Alpha-actinin-4 (ACTN4), Bos taurus

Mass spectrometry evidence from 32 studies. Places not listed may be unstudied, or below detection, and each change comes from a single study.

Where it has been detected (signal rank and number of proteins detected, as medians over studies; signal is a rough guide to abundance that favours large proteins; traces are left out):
- granulosa cells — #2 of 4100 (1 study)
- MDBK cells — #15 of 3100 (1 study)
- MDBK cells (Bos taurus with Caprine alphaherpesvirus 1) — #15 of 3100 (1 study)
- rumen epithelium — #26 of 3000 (1 study)
- arcuate nucleus — #37 of 4300 (1 study)
- endometrial epithelial cells — #24 of 1700 (1 study)
- blastocyst — #32 of 2200 (2 studies, 30 to 35)
- anterior pituitary — #54 of 3800 (1 study)
- submandibular gland — #54 of 3100 (1 study)
- myoblasts — #69 of 4800 (1 study)
- kidney — #94 of 5200 (1 study)
- testis — #91 of 4400 (1 study)
- embryo — #60 of 1700 (1 study)
- 8-12 cell embryo — #120 of 1600 (1 study)
- cerebral cortex — #110 of 1200 (1 study)
- corpus luteum — #130 of 1700 (1 study)
- longissimus thoracis muscle — #110 of 600 (1 study)
- skeletal muscle — #120 of 580 (2 studies, 58 to 170)
- 4-6 cell embryo — #210 of 1600 (1 study)
- oocytes — #140 of 700 (2 studies, 75 to 200)
- rumen wall — #190 of 560 (1 study)
- milk — #160 of 410 (1 study)
- milk (Bos mutus with Bos taurus) — #200 of 410 (1 study)

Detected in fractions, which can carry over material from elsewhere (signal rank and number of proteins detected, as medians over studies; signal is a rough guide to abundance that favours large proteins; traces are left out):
- BL20 cells, extracellular vesicles (Bos taurus with Theileria annulata) — #15 of 810 (1 study)
- uterine fluid, extracellular vesicles — #120 of 1600 (2 studies, 97 to 130)
- ovarian medulla, decellularized extracellular matrix — #140 of 2200 (1 study)
- oviduct, decellularized extracellular matrix — #220 of 2500 (1 study)
- bone, guanidine HCl extract — #120 of 620 (1 study)
- fetal bovine serum, small extracellular vesicles — #170 of 800 (1 study)
- articular cartilage, culture medium — #140 of 470 (1 study)
- ovarian cortex, decellularized extracellular matrix — #290 of 1900 (1 study)
- lens cortex, soluble fraction — #180 of 710 (1 study)
- liver, membranes — #250 of 1000 (1 study)
- endometrium, decellularized extracellular matrix — #350 of 1900 (1 study)
- lens cortex, insoluble fraction — #290 of 1200 (1 study)
- rod outer segments, membranes — #850 of 2900 (1 study)

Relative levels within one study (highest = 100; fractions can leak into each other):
- blastocyst 100, 8-12 cell embryo 36, 4-6 cell embryo 22
- ovarian medulla decellularized extracellular matrix 100, oviduct decellularized extracellular matrix 53, ovarian cortex decellularized extracellular matrix 36, endometrium decellularized extracellular matrix 26

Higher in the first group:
- corpus luteum of German Fleckvieh dairy cows; estrous cycle day >18 vs day 13-17 (regression): 2× (n=8)

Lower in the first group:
- small extracellular vesicles isolated by ultracentrifugation from foetal bovine serum; heat inactivation after EV depletion vs heat inactivation before EV depletion: 1.4× (n=3)

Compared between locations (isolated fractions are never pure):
- Bos taurus decellularized extracellular matrix; endometrium vs oviduct: 1.8× lower (n=10)
- Bos taurus decellularized extracellular matrix; ovarian cortex vs ovarian medulla: 2.8× lower (n=10)